# Aminocaproic acid

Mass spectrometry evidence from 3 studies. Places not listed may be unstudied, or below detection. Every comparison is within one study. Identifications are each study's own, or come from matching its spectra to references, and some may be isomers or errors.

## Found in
urine (Homo sapiens): 2 studies
blood plasma (Homo sapiens): 1 study
feces (Mus musculus): 1 study
feces (Mus musculus with Limosilactobacillus reuteri): 1 study